Title: Homo sapiens DPYSL4, Dihydropyrimidinase-related protein 4 [O14531] (entries 1 to 224 of 448)

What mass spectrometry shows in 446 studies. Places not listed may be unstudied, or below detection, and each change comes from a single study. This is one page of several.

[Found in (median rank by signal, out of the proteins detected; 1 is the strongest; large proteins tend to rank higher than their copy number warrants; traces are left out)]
  medulloblastoma tumor: rank 100 of 8300 (1 study)
  pluripotent stem cell-derived neurons: rank 85 of 4100 (1 study)
  induced neurons: rank 100 of 5900 (5 studies, 72 to 620)
  iPSC-derived neuronal cells: rank 120 of 7600 (1 study)
  medulloblastoma: rank 160 of 7700 (2 studies, 93 to 220)
  hippocampal graft (Homo sapiens with Mus musculus): rank 170 of 7600 (1 study)
  iPSC-derived neural cells: rank 180 of 8300 (1 study)
  iPSC-derived dopaminergic neurons: rank 200 of 8800 (1 study)
  fibroblasts: rank 170 of 4700 (3 studies, 99 to 4300)
  premotor cortex: rank 160 of 3700 (1 study)
  cortical plate: rank 140 of 2600 (1 study)
  cortical organoids: rank 210 of 4800 (5 studies, 67 to 460)
  iPSC-derived neurons: rank 260 of 6900 (5 studies, 120 to 2300)
  iPSC-derived cortical neurons: rank 270 of 5500 (2 studies, 64 to 470)
  midbrain organoids: rank 250 of 4400 (2 studies, 76 to 420)
  cortical neurons: rank 170 of 2200 (1 study)
  retina: rank 290 of 4100 (2 studies, 140 to 450)
  brain endothelial cells: rank 440 of 8500 (1 study)
  cerebral organoids: rank 350 of 5400 (9 studies, middle half 220 to 450)
  double-positive cells: rank 370 of 5800 (1 study)
  cardiac endothelial cells: rank 460 of 8400 (1 study)
  aortic endothelial cells: rank 470 of 8600 (1 study)
  lung endothelial cells: rank 480 of 8500 (1 study)
  neurons: rank 400 of 5800 (1 study)
  neural stem cells: rank 490 of 8400 (2 studies, 350 to 620)
  olfactory bulb: rank 300 of 3000 (2 studies, 260 to 350)
  cerebral cortex: rank 390 of 4600 (6 studies, 280 to 560)
  entorhinal cortex: rank 400 of 4800 (1 study)
  COR-L24 cells: rank 540 of 8500 (1 study)
  kidney endothelial cells: rank 550 of 8500 (1 study)
  MAST109 cells: rank 560 of 8700 (1 study)
  neural stem cell spheroids: rank 310 of 2600 (1 study)
  blood outgrowth endothelial cells: rank 550 of 8300 (1 study)
  liver endothelial cells: rank 560 of 8400 (1 study)
  brain organoids (Homo sapiens with Oropouche virus): rank 450 of 5200 (1 study)
  prefrontal cortex: rank 250 of 1600 (3 studies, 150 to 550)
  hippocampus: rank 410 of 4100 (4 studies, 170 to 490)
  spinal cord: rank 180 of 820 (1 study)
  neural progenitor cells: rank 490 of 5700 (5 studies, 310 to 770)
  perirhinal cortex: rank 460 of 4900 (1 study)
  differentiated neural progenitor cells: rank 500 of 5900 (1 study)
  skeletal muscle organoids: rank 200 of 920 (1 study)
  cerebellar white matter: rank 200 of 890 (1 study)
  subplate: rank 190 of 830 (1 study)
  cerebellar cortex: rank 230 of 1100 (2 studies, 200 to 250)
  striatum: rank 190 of 840 (1 study)
  iPSC-derived midbrain dopaminergic neurons: rank 560 of 6800 (2 studies, 360 to 760)
  frontal cortex: rank 420 of 3500 (6 studies, 250 to 730)
  CA1 region of hippocampus: rank 520 of 5300 (1 study)
  brainstem organoids: rank 390 of 3000 (1 study)
  motor cortex: rank 400 of 3000 (1 study)
  glioma stem cells: rank 720 of 8500 (2 studies, 310 to 1100)
  brain: rank 540 of 4700 (5 studies, 450 to 750)
  MV4-11 cells: rank 660 of 6700 (3 studies, 520 to 3500)
  ventricular zone: rank 410 of 2600 (1 study)
  Mast97 cells: rank 760 of 8700 (1 study)
  KCNR cells: rank 780 of 8700 (1 study)
  dorsal subventricular zone: rank 240 of 770 (1 study)
  SH-SY5Y cells: rank 740 of 7100 (15 studies, middle half 500 to 910)
  iPSC-derived cardiomyocyte differentiation culture: rank 590 of 4400 (1 study)
  lateral ganglionic eminence: rank 250 of 770 (1 study)
  2-cell embryo: rank 710 of 6100 (1 study)
  substantia nigra: rank 520 of 3200 (4 studies, 160 to 970)
  iPSC-derived neural stem cells: rank 360 of 1500 (1 study)
  dorsolateral prefrontal cortex: rank 510 of 2800 (1 study)
  NB1 cells: rank 880 of 8300 (2 studies, 260 to 1500)
  temporal cortex: rank 690 of 4800 (2 studies, 630 to 760)
  frontal lobe: rank 540 of 3000 (1 study)
  medial ganglionic eminence: rank 280 of 760 (1 study)
  iPSC-derived neural stem cells (Homo sapiens with Dengue virus): rank 390 of 1500 (1 study)
  dentate gyrus: rank 720 of 4900 (1 study)
  glioblastoma tumor: rank 590 of 3100 (1 study)
  differentiated SH-SY5Y cells: rank 390 of 1300 (1 study)
  germinal vesicle oocytes: rank 840 of 6000 (1 study)
  white matter: rank 560 of 2600 (5 studies, 330 to 680)
  SK-N-BE(2) cells (Homo sapiens with Human alphaherpesvirus 3): rank 840 of 5600 (1 study)
  liver metastasis: rank 940 of 7000 (1 study)
  amygdala: rank 470 of 1700 (1 study)
  temporal lobe: rank 710 of 3800 (1 study)
  IMR-32 cells: rank 650 of 3200 (1 study)
  cerebellum: rank 720 of 3700 (5 studies, 400 to 1200)
  OCI-AML3 cells: rank 650 of 2900 (1 study)
  ReN-derived astrocytes: rank 590 of 2300 (1 study)
  Merkel cell carcinoma xenograft tumor (Homo sapiens with Mus musculus): rank 1300 of 11000 (1 study)
  iPSC-derived midbrain progenitor cells: rank 1000 of 6700 (1 study)
  LGG275 astrocytoma cells: rank 920 of 5300 (1 study)
  carotid atherosclerotic plaque: rank 840 of 4400 (1 study)
  iPSC-derived neural stem cells (Homo sapiens with Zika virus): rank 490 of 1500 (1 study)
  brainstem: rank 840 of 4000 (1 study)
  iPSC-derived podocytes: rank 770 of 3400 (1 study)
  cholangiocytes: rank 1100 of 7500 (1 study)
  iPSC-derived astrocytes (Homo sapiens with JC polyomavirus): rank 1200 of 7600 (1 study)
  parietal cortex: rank 830 of 3700 (1 study)
  stem cell-derived islets: rank 940 of 4700 (1 study)
  telencephalic organoids: rank 1100 of 5900 (1 study)
  LS174T cells: rank 1100 of 6000 (1 study)
  middle temporal gyrus: rank 820 of 3200 (1 study)
  embryonic stem cells: rank 1500 of 9000 (3 studies, 1400 to 1900)
  NLF cells: rank 970 of 3600 (1 study)
  choroid plexus organoids: rank 1300 of 6300 (1 study)
  SK-N-SH cells (Homo sapiens with Japanese encephalitis virus): rank 930 of 3200 (1 study)
  UPMD2 cells: rank 940 of 3200 (1 study)
  skin fibroblasts: rank 1300 of 5700 (3 studies, 150 to 3500)
  PeTa cells: rank 1000 of 3700 (1 study)
  SK-N-SH cells: rank 980 of 3300 (1 study)
  sensorimotor cortex: rank 960 of 3200 (1 study)
  SaOS-2 cells: rank 1400 of 7000 (1 study)
  SK-N-SH cells (Homo sapiens with West Nile virus): rank 980 of 3200 (1 study)
  lung adenocarcinoma cells: rank 1500 of 7100 (2 studies, 660 to 2300)
  GSC456 glioblastoma stem cells: rank 1500 of 7000 (1 study)
  Purkinje cells: rank 1000 of 3400 (1 study)
  embryoid bodies: rank 1500 of 7200 (1 study)
  occipital cortex: rank 1100 of 3800 (1 study)
  SK-N-SH cells (Homo sapiens with Severe acute respiratory syndrome coronavirus 2): rank 1300 of 4600 (1 study)
  differentiated neurons: rank 1100 of 3200 (1 study)
  glioblastoma cells: rank 1300 of 5000 (6 studies, 870 to 3200)
  diffuse intrinsic pontine glioma cells: rank 960 of 2600 (1 study)
  Ishikawa cells: rank 1200 of 3900 (1 study)
  hESC-derived organoids: rank 1600 of 7200 (1 study)
  OCI-AML2 cells: rank 1000 of 2700 (1 study)
  skeletal muscle: rank 1300 of 4400 (2 studies, 630 to 2000)
  MO3.13 cells: rank 960 of 2400 (2 studies, 260 to 1700)
  NBL-S cells: rank 1200 of 3900 (1 study)
  teratoma: rank 1200 of 3400 (1 study)
  MEL202 R625G-DEG cells: rank 1800 of 7900 (1 study)
  pancreatic β-like cell spheroids: rank 1000 of 2400 (1 study)
  WaGa cells (Homo sapiens with Merkel cell polyomavirus): rank 1300 of 4200 (1 study)
  meninges: rank 1000 of 2400 (1 study)
  carotid artery: rank 1000 of 2200 (1 study)
  high-grade glioma: rank 1300 of 3500 (2 studies, 980 to 1500)
  fibroblastic foci: rank 1100 of 2700 (1 study)
  SU-DIPGXIII cells: rank 1100 of 2600 (1 study)
  blastocyst: rank 1700 of 5800 (1 study)
  pancreas: rank 1800 of 6200 (1 study)
  iPSC-derived skeletal muscle cells: rank 790 of 1200 (1 study)
  aortic valve: rank 1400 of 3800 (1 study)
  iPSC-derived cardiomyocytes: rank 1800 of 6000 (7 studies, 930 to 4300)
  iPSC-derived astrocytes: rank 1900 of 6800 (4 studies, 420 to 4000)
  trigeminal ganglion: rank 1100 of 2300 (1 study)
  NCI-H660 cells: rank 2400 of 9500 (1 study)
  U251 cells: rank 2000 of 6600 (2 studies, 1600 to 2400)
  retinal pigment epithelium: rank 2100 of 7100 (1 study)
  H4 cells: rank 1800 of 5100 (1 study)
  KYSE-270 cells: rank 2300 of 8300 (1 study)
  placenta barrier model: rank 2100 of 7000 (1 study)
  92-1 cells: rank 1400 of 2900 (1 study)
  epithelium overlying fibroblastic foci: rank 1300 of 2500 (1 study)
  heart left ventricle: rank 1900 of 5500 (3 studies, 1100 to 3000)
  cancer cell lines: rank 2200 of 7300 (1 study)
  iPSC-derived retinal pigment epithelium: rank 2300 of 7600 (1 study)
  ARPE-19 cells: rank 2400 of 8300 (1 study)
  KGN cells: rank 1700 of 4100 (1 study)
  stem cell-derived cerebral organoids: rank 2000 of 5600 (1 study)
  cardiac organoids: rank 2000 of 5200 (2 studies, 1300 to 2700)
  1321N1 cells: rank 2900 of 11000 (1 study)
  TIG-3 cells: rank 2300 of 6700 (1 study)
  neuroblastoma cells: rank 1700 of 3800 (1 study)
  neuroepithelial stem cells: rank 1600 of 3200 (1 study)
  kidney organoids: rank 1800 of 3800 (2 studies, 1500 to 2000)
  HMC3 cells: rank 2600 of 8100 (2 studies, 1900 to 3300)
  lentoid bodies: rank 2800 of 8700 (1 study)
  Kasumi-1 cells: rank 1600 of 3000 (1 study)
  iPSC-derived cardiac cells: rank 2500 of 6800 (1 study)
  lung: rank 2800 of 8800 (3 studies, 2300 to 7000)
  astrocytes: rank 2100 of 4800 (2 studies, 1600 to 2600)
  heart: rank 2000 of 4400 (2 studies, 1900 to 2200)
  brain microvascular endothelial cells: rank 2500 of 6300 (2 studies, 2300 to 2600)
  HAP1 cells: rank 2600 of 7100 (9 studies, middle half 2100 to 4000)
  H9 embryonic stem cells: rank 2100 of 4600 (1 study)
  coronary artery smooth muscle cells: rank 1900 of 3700 (2 studies, 1700 to 2100)
  medulla oblongata: rank 1700 of 2900 (1 study)
  MNT-1 cells: rank 2400 of 5800 (2 studies, 2400 to 2500)
  skull: rank 2300 of 5100 (1 study)
  SK-N-BE(2) cells: rank 2600 of 6600 (2 studies, 780 to 4400)
  urothelial cells: rank 2800 of 7500 (1 study)
  granulosa cells: rank 2400 of 5200 (2 studies, 1600 to 3100)
  astrocytes (Homo sapiens with Severe acute respiratory syndrome coronavirus 2): rank 2500 of 5600 (1 study)
  pancreatic cancer cells: rank 2600 of 6300 (1 study)
  MIA PaCa-2 cells: rank 2700 of 6400 (2 studies, 2500 to 2800)
  BE(2)-C cells: rank 2500 of 5400 (2 studies, 400 to 4500)
  urothelial cells (Homo sapiens with BK polyomavirus): rank 2900 of 7500 (1 study)
  liver: rank 2700 of 6600 (2 studies, 1700 to 3800)
  iPSC-derived myoblasts: rank 2600 of 5700 (1 study)
  VCaP cells: rank 2900 of 7100 (1 study)
  A673 cells: rank 2700 of 5900 (2 studies, 1400 to 3900)
  colon organoids: rank 3000 of 7400 (1 study)
  DAOY cells: rank 2900 of 7000 (1 study)
  induced pluripotent stem cells: rank 3100 of 7700 (11 studies, middle half 1700 to 3600)
  astrocytes (Homo sapiens with Human immunodeficiency virus 1 with Severe acute respiratory syndrome coronavirus 2): rank 2600 of 5600 (1 study)
  left ventricle: rank 2500 of 5000 (5 studies, 1100 to 2700)
  honeycomb cyst airway: rank 2200 of 3500 (1 study)
  T-REx-293 cells: rank 3100 of 7100 (2 studies, 2800 to 3400)
  HEK293T cells: rank 2900 of 6300 (27 studies, middle half 2200 to 3900)
  iPSC-derived endothelial cells: rank 3000 of 6700 (1 study)
  CD8+ T cells: rank 2000 of 2900 (1 study)
  Hs 578T cells: rank 2800 of 5600 (2 studies, 2100 to 3500)
  breast: rank 3000 of 6600 (2 studies, 2100 to 4000)
  MRC-5 cells: rank 2900 of 5900 (1 study)
  HepG2 cells: rank 3200 of 7500 (4 studies, 1100 to 5800)
  HUVEC: rank 3200 of 7500 (4 studies, 380 to 4100)
  TT cells: rank 3400 of 8100 (1 study)
  H441 cells: rank 3300 of 7600 (1 study)
  U2OS cells: rank 3100 of 6700 (9 studies, middle half 2700 to 3200)
  Flp-In T-REx 293 cells: rank 3500 of 8300 (1 study)
  SUM159PT cells: rank 2900 of 5500 (1 study)
  SK-OV-3 cells: rank 2600 of 4400 (2 studies, 2500 to 2600)
  paraganglioma: rank 2300 of 3500 (1 study)
  HFFF2 cells: rank 3200 of 6700 (1 study)
  MRC-5 cells (Homo sapiens with Simian adenovirus Y25 with Severe acute respiratory syndrome coronavirus 2): rank 3100 of 5900 (1 study)
  jejunal enteroids: rank 3300 of 6700 (1 study)
  meibomian gland carcinoma cells: rank 2500 of 3800 (1 study)
  colorectal tumor: rank 3600 of 8000 (2 studies, 3000 to 4200)
  pancreatic neuroendocrine neoplasm: rank 3400 of 7000 (1 study)
  A549-ACE2 cells (Homo sapiens with Severe acute respiratory syndrome coronavirus 2): rank 2900 of 5200 (1 study)
  lung tumor: rank 3400 of 6800 (2 studies, 3200 to 3600)
  exocrine pancreas: rank 3400 of 6700 (1 study)
  MCF7 and T47D cells: rank 3600 of 7400 (1 study)
  C-28/I2 cells: rank 2600 of 3800 (1 study)
  coronary artery endothelial cells: rank 2900 of 4800 (2 studies, 2800 to 3100)
  A549-ACE2 cells: rank 3100 of 5100 (1 study)
  dermal fibroblasts: rank 3300 of 5800 (2 studies, 2800 to 3700)
  QBI-293 cells: rank 3600 of 7000 (1 study)
  293T cells: rank 3800 of 7600 (1 study)
  293T cells (Homo sapiens with Severe acute respiratory syndrome coronavirus 2): rank 3800 of 7600 (1 study)